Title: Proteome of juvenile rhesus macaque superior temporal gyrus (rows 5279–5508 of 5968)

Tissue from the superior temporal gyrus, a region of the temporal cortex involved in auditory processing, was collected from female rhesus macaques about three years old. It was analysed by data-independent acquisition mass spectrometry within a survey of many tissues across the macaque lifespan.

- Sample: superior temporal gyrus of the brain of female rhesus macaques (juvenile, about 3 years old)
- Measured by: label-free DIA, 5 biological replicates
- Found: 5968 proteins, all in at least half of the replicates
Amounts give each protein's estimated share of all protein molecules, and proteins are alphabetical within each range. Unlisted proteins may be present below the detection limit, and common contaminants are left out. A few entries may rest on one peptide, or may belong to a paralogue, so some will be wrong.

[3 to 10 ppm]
A0A1D5Q0X5; A0A1D5Q566; A0A1D5Q686; A0A1D5Q730; A0A1D5Q845; A0A1D5Q875; A0A1D5QFP1; A0A1D5QLZ6; A0A1D5QQA2; A0A1D5R216; A0A1D5R8X9; A0A1D5RK66; ABHD3 (Phospholipase ABHD3); ACVR1 (Serine/threonine-protein kinase receptor); ADCK1 (AarF domain-containing protein kinase 1); ADCK5 (AarF domain containing kinase 5); ADORA2A (Cytospin-A).
ALDH16A1 (Aldehyde dehydrogenase family 16 member A1); ALG5 (Dolichyl-phosphate beta-glucosyltransferase); AP4S1 (AP complex subunit sigma); ARHGEF18 (Rho guanine nucleotide exchange factor 18 isoform b); ASTN2 (Astrotactin-2); ATG2A (Autophagy related 2A); AZI2 (5-azacytidine-induced protein 2); BAG3 (BAG family molecular chaperone regulator 3); C1QB (Complement C1q B chain); C9 (Complement component C9); CC2D1B (Coiled-coil and C2 domain-containing protein 1B); CCDC47 (PAT complex subunit CCDC47); CCDC85B (Coiled-coil domain containing 85B); CDK5R1 (Cyclin-dependent kinase 5 activator); CFAP20 (Cilia and flagella associated protein 20); CLEC3B (C-type lectin domain family 3 member B); CNTN6 (Contactin 6).
CSTF3 (Cleavage stimulation factor subunit 3); CTTNBP2NL (CTTNBP2 N-terminal like); DDI1 (DNA damage inducible 1 homolog 1); DENND5B (DENN domain containing 5B); DFFA (DNA fragmentation factor subunit alpha); DPP8 (dipeptidyl-peptidase IV); DSTYK (Dual serine/threonine and tyrosine protein kinase); EFNB3 (Ephrin-B3); EGK_00988 (Tissue factor); EGK_01665 (Ribosomal protein S6 kinase delta-1); EGK_01969 (eEF1A lysine and N-terminal methyltransferase); EGK_04242 (Serine/threonine-protein kinase TAO3); EGK_05113 (Nuclear receptor coactivator); EGK_05191 (CAP-Gly domain-containing protein); EGK_05482 (Protein phosphatase 1 regulatory subunit 14); EGK_05731 (UPAR/Ly6 domain-containing protein); EGK_06931 (SID1 transmembrane family member 2).
EGK_08879 (Platelet endothelial cell adhesion molecule); EGK_10298 (Anoctamin); EGK_11415 (Phosphatidate cytidylyltransferase, mitochondrial); EGK_11784 (PDZ GRASP-type domain-containing protein); EGK_13417 (Sorting nexin-8); EGK_15039 (Dystonin); EGK_16371 (OTU deubiquitinase with linear linkage specificity); EIF2B2 (Translation initiation factor eIF2B subunit beta); ELP4 (Elongator complex protein 4); ERBB4 (Receptor protein-tyrosine kinase); F6REP5; F6RJP2; F7GWL9; F7H3Z3; F7HQM6; FKBP15 (peptidylprolyl isomerase); GABRA5 (Gamma-aminobutyric acid receptor subunit alpha-5).
GBF1 (Golgi-specific brefeldin A-resistance guanine nucleotide exchange factor 1); GPC5 (Glypican 5); GTF2B (Transcription initiation factor IIB); H9Z766; HACL1 (2-hydroxyacyl-CoA lyase 1); HEATR5B (HEAT repeat-containing protein 5B); HEXA (Beta-hexosaminidase); HIF1AN (Hypoxia-inducible factor 1-alpha inhibitor); INPP5F (Inositol polyphosphate-5-phosphatase F); IRF2BP2 (Interferon regulatory factor 2 binding protein 2); IVNS1ABP (Influenza virus NS1A-binding protein); KCNAB1 (Voltage-gated potassium channel subunit beta-1); KIDINS220 (Kinase D interacting substrate 220); LOC711939 (Contactin-associated protein-like 3); LOC714190 (Ig-like domain-containing protein); LRP1B (Low-density lipoprotein receptor-related protein 1B); LRRN1 (Leucine rich repeat neuronal 1).
NAA20 (N-alpha-acetyltransferase 20); NAA25 (N-alpha-acetyltransferase 25, NatB auxiliary subunit); NBAS (Neuroblastoma-amplified sequence); NGLY1 (Peptide-N(4)-(N-acetyl-beta-glucosaminyl)asparagine amidase); NT5C3B (5'-nucleotidase); NUP85 (Nuclear pore complex protein Nup85); PCM1 (Pericentriolar material 1); PIGU (Phosphatidylinositol glycan anchor biosynthesis class U); PIK3CB (Phosphatidylinositol 4,5-bisphosphate 3-kinase catalytic subunit beta isoform); PIP5K1B (Phosphatidylinositol-4-phosphate 5-kinase type 1 beta); POLR2I (DNA-directed RNA polymerase subunit); PPIP5K2 (Inositol hexakisphosphate and diphosphoinositol-pentakisphosphate kinase); PRAG1 (Inactive tyrosine-protein kinase PRAG1); PRPF6 (Pre-mRNA-processing factor 6); PSMG3 (Proteasome assembly chaperone 3); PWP1 (Periodic tryptophan protein 1 homolog); RAB28 (RAB28, member RAS onco family).
RBBP7 (Histone-binding protein RBBP7 isoform 2); RBP1 (Retinol binding protein 1); RIPOR1 (Rho family-interacting cell polarization regulator 1); RNF181 (E3 ubiquitin-protein ligase RNF181); RNF220 (E3 ubiquitin-protein ligase RNF220); S1PR5 (Sphingosine 1-phosphate receptor 5); SAMD14 (Sterile alpha motif domain containing 14); SELENOT (Selenoprotein T); SERGEF (Secretion-regulating guanine nucleotide exchange factor); SH3BP1 (SH3 domain binding protein 1); SLC4A1AP (Solute carrier family 4 member 1 adaptor protein); SMARCA5 (SWI/SNF related, matrix associated, actin dependent regulator of chromatin, subfamily a, member 5); SNX18 (Sorting nexin 18); SPHKAP (SPHK1 interactor, AKAP domain containing); SPTLC2 (serine C-palmitoyltransferase); SRRM1 (Serine and arginine repetitive matrix 1); SSBP4 (Single-stranded DNA-binding protein 4 isoform a).
SSTR2 (Somatostatin receptor type 2); STAM2 (Signal transducing adaptor molecule 2); TBCEL (Tubulin-specific chaperone cofactor E-like protein); TCOF1 (Treacle ribosome biosis factor 1); TMEM192 (Transmembrane protein 192); TNK2 (Activated CDC42 kinase 1); TOR1A (Torsin); TRIM25 (E3 ubiquitin/ISG15 ligase TRIM25); TRIM36 (Tripartite motif-containing protein 5); UBP1 (Upstream-binding protein 1); ULK1 (non-specific serine/threonine protein kinase); URI1 (Protein NNX3); USP25 (Ubiquitin carboxyl-terminal hydrolase 25); WASHC5 (WASH complex subunit 5); WDR11 (WD repeat-containing protein 11); WDR81 (WD repeat-containing protein 81); WWOX (WW domain-containing oxidoreductase).
YIPF6 (Protein YIPF); ZNF638 (Zinc finger protein 638).

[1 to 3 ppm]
A0A1D5Q2V2; A0A1D5QCH9; A0A1D5QFK2; A0A1D5QKG1; A0A1D5QQI5; A0A1D5QY58; A0A1D5R074; A0A1D5R3G9; ABCF3 (ATP-binding cassette sub-family F member 3); ACOT11 (Acyl-CoA thioesterase 11); AHCTF1 (AT-hook containing transcription factor 1); AMOT (Angiomotin); AP5Z1 (Adaptor related protein complex 5 subunit zeta 1); APOBEC2 (mRNA(cytosine(6666)) deaminase); ARFGAP3 (ADP-ribosylation factor GTPase-activating protein 3); AS3MT (Arsenite methyltransferase); BBOX1 (Gamma-butyrobetaine dioxygenase); CDC16 (Cell division cycle 16); CDC40 (Pre-mRNA-processing factor 17); CDC42EP2 (Cdc42 effector protein 2); CHCHD5 (Coiled-coil-helix-coiled-coil-helix domain containing 5); CHTOP (Chromatin target of PRMT1); CNOT6L (poly(A)-specific ribonuclease); COG6 (Conserved oligomeric Golgi complex subunit 6); CUEDC2 (CUE domain containing 2).
DHRS7B (Dehydrogenase/reductase SDR family member 7B); DIAPH1 (Protein diaphanous homolog 1); DISP2 (Protein dispatched homolog 2); DVL1 (Dishevelled segment polarity protein 1); EGK_00358 (Leucine zipper protein 1); EGK_04091 (UHRF1-binding protein 1-like protein); EGK_08266 (RNA demethylase ALKBH5); EGK_10297 (DET1- and DDB1-associated protein 1); EGK_10683 (Hormone-sensitive lipase); EGK_11884 (Phosphatidylinositol 4,5-bisphosphate 3-kinase catalytic subunit alpha isoform); EGK_13544 (Solute carrier family 12 member 9); EGK_13950 (ELK domain-containing protein); EIF4ENIF1 (Eukaryotic translation initiation factor 4E nuclear import factor 1); ENTPD3 (Ectonucleoside triphosphate diphosphohydrolase 3); EPB41L4B (Erythrocyte membrane protein band 4.1 like 4B); F7EKZ1; F7F069; FBLN1 (Fibulin-1); FLRT3 (Leucine-rich repeat transmembrane protein FLRT3); GDAP2 (Ganglioside-induced differentiation-associated protein 2); GDPGP1 (GDP-D-glucose phosphorylase 1); HEBP2 (Heme-binding protein 2); HYCC1 (Hyccin PI4KA lipid kinase complex subunit 1); IRF2BP1 (Interferon regulatory factor 2-binding protein 1); ITGB2 (Integrin beta).
LAMA4 (Laminin subunit alpha-4); LOC702046 (Serpin B6); LRIG1 (Leucine rich repeats and immunoglobulin like domains 1); LRRC8B (Leucine rich repeat containing 8 VRAC subunit B); MAGED2 (MAGE family member D2); MAP4K2 (Mitogen-activated protein kinase kinase kinase kinase); MCOLN1 (Mucolipin TRP cation channel 1); MKNK1 (non-specific serine/threonine protein kinase); NFIX (Nuclear factor 1); NR2F1 (Nuclear receptor subfamily 2 group F member 1); OTUD7A (ubiquitinyl hydrolase 1); PCDH17 (Protocadherin-17); PGAM2 (Phosphoglycerate mutase); PHF14 (PHD finger protein 14); PIKFYVE (1-phosphatidylinositol 3-phosphate 5-kinase); PISD (Phosphatidylserine decarboxylase proenzyme, mitochondrial); PLCH1 (Phosphoinositide phospholipase C); POGLUT1 (Protein O-glucosyltransferase 1); RASA2 (RAS p21 protein activator 2); RHOF (Ras homolog family member F, filopodia associated); RNF40 (E3 ubiquitin protein ligase); S100A4 (Protein S100); SAFB2 (Scaffold attachment factor B2); SCAF8 (SR-related CTD associated factor 8); SEMA4F (Semaphorin-4F).
SLC41A1 (Ras-related protein Rab); SNAP23 (Synaptosomal-associated protein); SOWAHA (Sosondowah ankyrin repeat domain family member A); SPAG7 (Sperm-associated antigen 7); STAMBPL1 (AMSH-like protease); SUN1 (SUN domain-containing protein 1 isoform a); TBC1D1 (TBC1 domain family member 1); TBC1D7 (TBC1 domain family member 7); TGFB1I1 (Transforming growth factor beta-1-induced transcript 1 protein); TMEM132E (Transmembrane protein 132E); TSPAN15 (Tetraspanin); TTC39C (Tetratricopeptide repeat domain 39C); UBE3B (Ubiquitin-protein ligase E3B); UPF3B (UPF3B regulator of nonsense mediated mRNA decay); UTRN (Utrophin); VWF (von Willebrand factor); ZYG11B (Protein zyg-11 homolog B).